Title: Saccharomyces cerevisiae MIF2 (Inner kinetochore subunit MIF2)

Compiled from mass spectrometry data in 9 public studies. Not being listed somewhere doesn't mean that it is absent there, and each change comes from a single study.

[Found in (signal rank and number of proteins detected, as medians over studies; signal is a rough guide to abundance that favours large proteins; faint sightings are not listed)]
  cultured cells  rank 2800 of 4100 (3 studies, 1700 to 3200)

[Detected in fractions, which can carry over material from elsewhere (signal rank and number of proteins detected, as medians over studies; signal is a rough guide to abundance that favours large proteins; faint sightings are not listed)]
  cultured cells, chromatin  rank 900 of 4600 (1 study)

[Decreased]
  Zeocin vs untreated, in wild-type cells — chromatin fraction of alpha-factor G1-arrested Saccharomyces cerevisiae cells — 2.1-fold (n=3)
  2 h glycerol at 37°C vs glucose, wild type — Saccharomyces cerevisiae BY4741 cells — 2-fold (n=4)

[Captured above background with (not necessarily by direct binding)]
  Sgo1-FLAG pull-down vs untagged control — anti-FLAG pull-downs of Sgo1-6His-3FLAG from benomyl-arrested Saccharomyces cerevisiae cells vs anti-FLAG pull-downs of untagged Sgo1 from benomyl-arrested Saccharomyces cerevisiae cells — quantified only in wild type (n=5)

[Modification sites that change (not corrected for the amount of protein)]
  S160 phosphorylation (P35201): nitrogen starvation vs exponential growth, wild type — Saccharomyces cerevisiae wild-type cells grown in synthetic dextrose complete medium — 1.8-fold lower (n=6)
  S325 phosphorylation (P35201): starvation vs exponential growth — Saccharomyces cerevisiae BY4741 cells — 1.7-fold lower (n=2)
  S86 phosphorylation (P35201): starvation vs exponential growth — Saccharomyces cerevisiae BY4741 cells — quantified only in Exponential (n=2)
  T134 phosphorylation (P35201): nitrogen starvation vs exponential growth, wild type — Saccharomyces cerevisiae wild-type cells grown in synthetic dextrose complete medium — 2.4-fold lower (n=6)